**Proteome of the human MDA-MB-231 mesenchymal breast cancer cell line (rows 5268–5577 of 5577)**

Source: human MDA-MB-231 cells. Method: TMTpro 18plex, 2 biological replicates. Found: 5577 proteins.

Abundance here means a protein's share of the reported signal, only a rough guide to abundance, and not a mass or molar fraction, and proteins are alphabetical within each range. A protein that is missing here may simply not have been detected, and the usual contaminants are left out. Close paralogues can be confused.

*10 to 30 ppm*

| gene | protein name |
| --- | --- |
| ABCC11 | ATP-binding cassette sub-family C member 11 |
| ABHD13 | Protein ABHD13 |
| ADSS1 | Adenylosuccinate synthetase isozyme 1 |
| AGPAT5 | 1-acyl-sn-glycerol-3-phosphate acyltransferase epsilon |
| AGR3 | Anterior gradient protein 3 |
| ALDH5A1 | Succinate-semialdehyde dehydrogenase, mitochondrial |
| ANKLE2 | Ankyrin repeat and LEM domain-containing protein 2 |
| ANKRD16 | Ankyrin repeat domain-containing protein 16 |
| ANKRD22 | Ankyrin repeat domain-containing protein 22 |
| AP3S2 | AP-3 complex subunit sigma-2 |
| ARL8A | ADP-ribosylation factor-like protein 8A |
| ATP10D | Phospholipid-transporting ATPase VD |
| ATP11A | Phospholipid-transporting ATPase IH |
| ATP2B3 | Plasma membrane calcium-transporting ATPase 3 |
| ATXN7L3B | Ataxin-7-like protein 3B |
| BCKDHA | 2-oxoisovalerate dehydrogenase subunit alpha, mitochondrial |
| BOD1 | Biorientation of chromosomes in cell division protein 1 |
| BPGM | Bisphosphoglycerate mutase |
| BRDT | Bromodomain testis-specific protein |
| C14orf119 | Uncharacterized protein C14orf119 |
| C19orf25 | UPF0449 protein C19orf25 |
| C8orf33 | UPF0488 protein C8orf33 |
| CADPS2 | Calcium-dependent secretion activator 2 |
| CAMK2B | Calcium/calmodulin-dependent protein kinase type II subunit beta |
| CARD14 | Caspase recruitment domain-containing protein 14 |
| CCDC90B | Coiled-coil domain-containing protein 90B, mitochondrial |
| CDH1 | Cadherin-1 |
| CDK11A | Cyclin-dependent kinase 11A |
| CDS2 | Phosphatidate cytidylyltransferase 2 |
| CENPS | Centromere protein S |
| CEP57 | Centrosomal protein of 57 kDa |
| CHD9 | Chromodomain-helicase-DNA-binding protein 9 |
| CHEK2 | Serine/threonine-protein kinase Chk2 |
| CLCA2 | Calcium-activated chloride channel regulator 2 |
| CLK3 | Dual specificity protein kinase CLK3 |
| CLN5 | Bis(monoacylglycero)phosphate synthase CLN5 |
| COLEC12 | Collectin-12 |
| COQ10B | Coenzyme Q-binding protein COQ10 homolog B, mitochondrial |
| COQ8B | Atypical kinase COQ8B, mitochondrial |
| CREG1 | Protein CREG1 |
| CTSH | Pro-cathepsin H |
| CXADR | Coxsackievirus and adenovirus receptor |
| CYB561 | Transmembrane ascorbate-dependent reductase CYB561 |
| CYFIP2 | Cytoplasmic FMR1-interacting protein 2 |
| DENND2D | DENN domain-containing protein 2D |
| DMD | Dystrophin |
| DMXL2 | DmX-like protein 2 |
| DNMT3A | DNA (cytosine-5)-methyltransferase 3A |
| DNMT3B | DNA (cytosine-5)-methyltransferase 3B |
| DNPH1 | 5-hydroxymethyl-dUMP N-hydrolase |
| DOCK6 | Dedicator of cytokinesis protein 6 |
| DOHH | Deoxyhypusine hydroxylase |
| DPM3 | Dolichol-phosphate mannosyltransferase subunit 3 |
| DYSF | Dysferlin |
| EFCAB14 | EF-hand calcium-binding domain-containing protein 14 |
| ELMO3 | Engulfment and cell motility protein 3 |
| EMD | Emerin |
| EML3 | Echinoderm microtubule-associated protein-like 3 |
| ENAM | Enamelin |
| ERO1B | ERO1-like protein beta |
| ESRP2 | Epithelial splicing regulatory protein 2 |
| EXPH5 | Exophilin-5 |
| FAM234A | Protein FAM234A |
| FAM241B | Protein FAM241B |
| FAM3A | Protein FAM3A |
| FANCG | Fanconi anemia group G protein |
| FBXW11 | F-box/WD repeat-containing protein 11 |
| FBXW2 | F-box/WD repeat-containing protein 2 |
| FHIP1B | FHF complex subunit HOOK-interacting protein 1B |
| FHIP2B | FHF complex subunit HOOK-interacting protein 2B |
| FLVCR1 | Choline/ethanolamine transporter FLVCR1 |
| FLYWCH2 | FLYWCH family member 2 |
| FRK | Tyrosine-protein kinase FRK |
| GLS2 | Glutaminase liver isoform, mitochondrial |
| GOLT1B | Vesicle transport protein GOT1B |
| GPBP1L1 | Vasculin-like protein 1 |
| GPX4 | Phospholipid hydroperoxide glutathione peroxidase GPX4 |
| GSDMD | Gasdermin-D |
| HAUS8 | HAUS augmin-like complex subunit 8 |
| HGD | Homogentisate 1,2-dioxygenase |
| HMG20A | High mobility group protein 20A |
| HMGN5 | High mobility group nucleosome-binding domain-containing protein 5 |
| HSPA2 | Heat shock-related 70 kDa protein 2 |
| IFRD2 | Interferon-related developmental regulator 2 |
| IMPACT | Protein IMPACT |
| IQSEC1 | IQ motif and SEC7 domain-containing protein 1 |
| IRX5 | Iroquois-class homeodomain protein IRX-5 |
| IVNS1ABP | Influenza virus NS1A-binding protein |
| KAT8 | Histone acetyltransferase KAT8 |
| KIF1B | Kinesin-like protein KIF1B |
| KLC3 | Kinesin light chain 3 |
| KLF5 | Krueppel-like factor 5 |
| KLHL13 | Kelch-like protein 13 |
| L2HGDH | L-2-hydroxyglutarate dehydrogenase, mitochondrial |
| LAMTOR3 | Ragulator complex protein LAMTOR3 |
| LARP1B | La-related protein 1B |
| LSM1 | U6 snRNA-associated Sm-like protein LSm1 |
| MAF1 | Repressor of RNA polymerase III transcription MAF1 homolog |
| MAGEC2 | Melanoma-associated antigen C2 |
| MAGED1 | Melanoma-associated antigen D1 |
| MAPK12 | Mitogen-activated protein kinase 12 |
| MAPK8IP3 | C-Jun-amino-terminal kinase-interacting protein 3 |
| MAPT | Microtubule-associated protein tau |
| MBOAT2 | Membrane-bound glycerophospholipid O-acyltransferase 2 |
| MFSD6 | Major facilitator superfamily domain-containing protein 6 |
| MIEN1 | Migration and invasion enhancer 1 |
| MINK1 | Misshapen-like kinase 1 |
| MPP2 | MAGUK p55 subfamily member 2 |
| MRPL21 | Large ribosomal subunit protein bL21m |
| MRPL42 | Large ribosomal subunit protein mL42 |
| MRPS10 | Small ribosomal subunit protein uS10m |
| MRPS12 | Small ribosomal subunit protein uS12m |
| MSI1 | RNA-binding protein Musashi homolog 1 |
| MSRB2 | Methionine-R-sulfoxide reductase B2, mitochondrial |
| MT-CYB | Cytochrome b |
| MTA3 | Metastasis-associated protein MTA3 |
| MTFMT | Methionyl-tRNA formyltransferase, mitochondrial |
| MTHFS | 5-formyltetrahydrofolate cyclo-ligase |
| MYL9 | Myosin regulatory light polypeptide 9 |
| NCOA6 | Nuclear receptor coactivator 6 |
| NDOR1 | NADPH-dependent diflavin oxidoreductase 1 |
| NDUFAF6 | NADH dehydrogenase (ubiquinone) complex I, assembly factor 6 |
| NF2 | Merlin |
| NOP16 | Nucleolar protein 16 |
| NPEPL1 | Probable aminopeptidase NPEPL1 |
| NR2C2AP | Nuclear receptor 2C2-associated protein |
| NUBPL | Iron-sulfur cluster transfer protein NUBPL |
| NUDT9 | ADP-ribose pyrophosphatase, mitochondrial |
| OCLN | Occludin |
| OSBPL11 | Oxysterol-binding protein-related protein 11 |
| OVCA2 | Esterase OVCA2 |
| PACS2 | Phosphofurin acidic cluster sorting protein 2 |
| PARL | Presenilin-associated rhomboid-like protein, mitochondrial |
| PCBD1 | Pterin-4-alpha-carbinolamine dehydratase |
| PDK1 | [Pyruvate dehydrogenase (acetyl-transferring)] kinase isozyme 1, mitochondrial |
| PDLIM2 | PDZ and LIM domain protein 2 |
| PEX19 | Peroxisomal biogenesis factor 19 |
| PFKFB4 | 6-phosphofructo-2-kinase/fructose-2,6-bisphosphatase 4 |
| PHLDB1 | Pleckstrin homology-like domain family B member 1 |
| PIGN | GPI ethanolamine phosphate transferase 1 |
| PIGU | GPI-anchor transamidase component PIGU |
| PIP4P1 | Type 1 phosphatidylinositol 4,5-bisphosphate 4-phosphatase |
| PLD2 | Phospholipase D2 |
| PLGRKT | Plasminogen receptor (KT) |
| PLK1 | Serine/threonine-protein kinase PLK1 |
| PLPP6 | Polyisoprenoid diphosphate/phosphate phosphohydrolase PLPP6 |
| PNPLA4 | Patatin-like phospholipase domain-containing protein 4 |
| POLE4 | DNA polymerase epsilon subunit 4 |
| PPP3CC | Serine/threonine-protein phosphatase 2B catalytic subunit gamma isoform |
| PRKAB2 | 5'-AMP-activated protein kinase subunit beta-2 |
| PRKAR1B | cAMP-dependent protein kinase type I-beta regulatory subunit |
| PRPF39 | Pre-mRNA-processing factor 39 |
| PRXL2B | Prostamide/prostaglandin F synthase |
| PTK6 | Protein-tyrosine kinase 6 |
| PTP4A2 | Protein tyrosine phosphatase type IVA 2 |
| PYHIN1 | Pyrin and HIN domain-containing protein 1 |
| RAB11FIP5 | Rab11 family-interacting protein 5 |
| RAB2B | Ras-related protein Rab-2B |
| RABEPK | Rab9 effector protein with kelch motifs |
| RANBP10 | Ran-binding protein 10 |
| RAP1GAP | Rap1 GTPase-activating protein 1 |
| RBFA | Putative ribosome-binding factor A, mitochondrial |
| RBMS1 | RNA-binding motif, single-stranded-interacting protein 1 |
| RELB | Transcription factor RelB |
| REPS2 | RalBP1-associated Eps domain-containing protein 2 |
| RHOB | Rho-related GTP-binding protein RhoB |
| RMND5B | E3 ubiquitin-protein transferase RMND5B |
| RNF2 | E3 ubiquitin-protein ligase RING2 |
| RPL36AL | Ribosomal protein eL42-like |
| RPS6KB2 | Ribosomal protein S6 kinase beta-2 |
| RRAS | Ras-related protein R-Ras |
| RSBN1 | Lysine-specific demethylase 9 |
| RTTN | Rotatin |
| RWDD1 | RWD domain-containing protein 1 |
| SAMD9L | Sterile alpha motif domain-containing protein 9-like |
| SCAF8 | SR-related and CTD-associated factor 8 |
| SCAMP1 | Secretory carrier-associated membrane protein 1 |
| SCAMP2 | Secretory carrier-associated membrane protein 2 |
| SCAPER | S phase cyclin A-associated protein in the endoplasmic reticulum |
| SENP3 | Sentrin-specific protease 3 |
| SEPTIN6 | Septin-6 |
| SH3BP5L | SH3 domain-binding protein 5-like |
| SLC12A6 | Solute carrier family 12 member 6 |
| SLC25A35 | Solute carrier family 25 member 35 |
| SLC2A6 | Solute carrier family 2, facilitated glucose transporter member 6 |
| SLC30A9 | Proton-coupled zinc antiporter SLC30A9, mitochondrial |
| SLC35A2 | UDP-galactose translocator |
| SLC35F6 | Solute carrier family 35 member F6 |
| SLC37A4 | Glucose-6-phosphate exchanger SLC37A4 |
| SLC39A7 | Zinc transporter SLC39A7 |
| SLC44A1 | Choline transporter-like protein 1 |
| SNAP29 | Synaptosomal-associated protein 29 |
| SNRPB2 | U2 small nuclear ribonucleoprotein B'' |
| SNRPD1 | Small nuclear ribonucleoprotein Sm D1 |
| SRCAP | Helicase SRCAP |
| SSH1 | Protein phosphatase Slingshot homolog 1 |
| ST3GAL4 | CMP-N-acetylneuraminate-beta-galactosamide-alpha-2,3-sialyltransferase 4 |
| STARD3 | StAR-related lipid transfer protein 3 |
| STK26 | Serine/threonine-protein kinase 26 |
| STK36 | Serine/threonine-protein kinase 36 |
| STRN4 | Striatin-4 |
| STX10 | Syntaxin-10 |
| STX6 | Syntaxin-6 |
| STXBP5 | Syntaxin-binding protein 5 |
| SUMF1 | Formylglycine-generating enzyme |
| SUMO3 | Small ubiquitin-related modifier 3 |
| SUOX | Sulfite oxidase, mitochondrial |
| SYNGR2 | Synaptogyrin-2 |
| SYTL1 | Synaptotagmin-like protein 1 |
| TAMM41 | Phosphatidate cytidylyltransferase, mitochondrial |
| TBC1D8B | TBC1 domain family member 8B |
| TEAD3 | Transcriptional enhancer factor TEF-5 |
| TIMM21 | Mitochondrial import inner membrane translocase subunit Tim21 |
| TLE3 | Transducin-like enhancer protein 3 |
| TMEM132A | Transmembrane protein 132A |
| TMEM208 | Transmembrane protein 208 |
| TMEM230 | Transmembrane protein 230 |
| TMEM62 | Transmembrane protein 62 |
| TMSB10 | Thymosin beta-10 |
| TNKS | Poly [ADP-ribose] polymerase tankyrase-1 |
| TRIM4 | E3 ubiquitin-protein ligase TRIM4 |
| TRMT61A | tRNA (adenine(58)-N(1))-methyltransferase catalytic subunit TRMT61A |
| TSC22D1 | TSC22 domain family protein 1 |
| TST | Thiosulfate sulfurtransferase |
| TTC3 | E3 ubiquitin-protein ligase TTC3 |
| TTC7A | Tetratricopeptide repeat protein 7A |
| TUBA1A | Tubulin alpha-1A chain |
| TUBB1 | Tubulin beta-1 chain |
| TXNRD2 | Thioredoxin reductase 2, mitochondrial |
| UBE2D2 | Ubiquitin-conjugating enzyme E2 D2 |
| UBE2E2 | Ubiquitin-conjugating enzyme E2 E2 |
| UBE2V1 | Ubiquitin-conjugating enzyme E2 variant 1 |
| UBXN6 | UBX domain-containing protein 6 |
| VASN | Vasorin |
| WDR4 | tRNA (guanine-N(7)-)-methyltransferase non-catalytic subunit WDR4 |
| YBX2 | Y-box-binding protein 2 |
| ZBTB7B | Zinc finger and BTB domain-containing protein 7B |
| ZFYVE19 | Abscission/NoCut checkpoint regulator |
| ZHX3 | Zinc fingers and homeoboxes protein 3 |
| ZMIZ1 | Zinc finger MIZ domain-containing protein 1 |
| ZMIZ2 | Zinc finger MIZ domain-containing protein 2 |
| ZNF330 | Zinc finger protein 330 |
| ZNF346 | Zinc finger protein 346 |
| ZNF532 | Zinc finger protein 532 |

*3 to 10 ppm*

| gene name | protein name |
| --- | --- |
| ADCY6 | Adenylate cyclase type 6 |
| AKR1C1 | Aldo-keto reductase family 1 member C1 |
| ALDH1L1 | Cytosolic 10-formyltetrahydrofolate dehydrogenase |
| ARHGEF5 | Rho guanine nucleotide exchange factor 5 |
| ATF2 | Cyclic AMP-dependent transcription factor ATF-2 |
| ATP6V0A4 | V-type proton ATPase 116 kDa subunit a 4 |
| BRI3BP | BRI3-binding protein |
| C12orf57 | Protein C10 |
| CDKL1 | Cyclin-dependent kinase-like 1 |
| CEP41 | Centrosomal protein of 41 kDa |
| CNOT6L | CCR4-NOT transcription complex subunit 6-like |
| CSNK1D | Casein kinase I isoform delta |
| CTAGE1 | cTAGE family member 2 |
| CTAGE8 | cTAGE family member 8 |
| CTSZ | Cathepsin Z |
| DPYSL3 | Dihydropyrimidinase-related protein 3 |
| ELMO1 | Engulfment and cell motility protein 1 |
| EPHB4 | Ephrin type-B receptor 4 |
| FBLL1 | RNA 2'-O-methyltransferase FBLL1 |
| FBXL2 | F-box/LRR-repeat protein 2 |
| FBXO6 | F-box only protein 6 |
| FN3K | Fructosamine-3-kinase |
| GCAT | 2-amino-3-ketobutyrate coenzyme A ligase, mitochondrial |
| GNAI3 | Guanine nucleotide-binding protein G(i) subunit alpha-3 |
| GNB4 | Guanine nucleotide-binding protein subunit beta-4 |
| H3-4 | Histone H3.1t |
| HERPUD1 | Homocysteine-responsive endoplasmic reticulum-resident ubiquitin-like domain member 1 protein |
| HOMER1 | Homer protein homolog 1 |
| IRX2 | Iroquois-class homeodomain protein IRX-2 |
| KATNAL1 | Katanin p60 ATPase-containing subunit A-like 1 |
| KIF13A | Kinesin-like protein KIF13A |
| KLC4 | Kinesin light chain 4 |
| MAGEB2 | Melanoma-associated antigen B2 |
| MAP3K11 | Mitogen-activated protein kinase kinase kinase 11 |
| MMP24OS | Protein MMP24OS |
| MPPE1 | Metallophosphoesterase 1 |
| MPV17 | Mitochondrial inner membrane protein Mpv17 |
| MRPL10 | Large ribosomal subunit protein uL10m |
| NCK2 | Cytoplasmic protein NCK2 |
| NDEL1 | Nuclear distribution protein nudE-like 1 |
| NEBL | Nebulette |
| NFIB | Nuclear factor 1 B-type |
| NUMB | Protein numb homolog |
| NUMBL | Numb-like protein |
| OGDHL | 2-oxoglutarate dehydrogenase-like, mitochondrial |
| OSBP2 | Oxysterol-binding protein 2 |
| PGK2 | Phosphoglycerate kinase 2 |
| PPFIA3 | Liprin-alpha-3 |
| PRKCZ | Protein kinase C zeta type |
| RAPGEF2 | Rap guanine nucleotide exchange factor 2 |
| RASA2 | Ras GTPase-activating protein 2 |
| RING1 | E3 ubiquitin-protein ligase RING1 |
| RPL36A | Large ribosomal subunit protein eL42 |
| RTN1 | Reticulon-1 |
| SLC11A2 | Natural resistance-associated macrophage protein 2 |
| SMPDL3B | Acid sphingomyelinase-like phosphodiesterase 3b |
| TBC1D30 | TBC1 domain family member 30 |
| TFAP2D | Transcription factor AP-2-delta |
| TOP1MT | DNA topoisomerase I, mitochondrial |
| TOR3A | Torsin-3A |
| TSC22D2 | TSC22 domain family protein 2 |
| VAMP3 | Vesicle-associated membrane protein 3 |
| YY2 | Transcription factor YY2 |

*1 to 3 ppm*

| gene name | description |
| --- | --- |
| CENPX | Centromere protein X |
| RAB11A | Ras-related protein Rab-11A |
| TUBB8 | Tubulin beta-8 chain |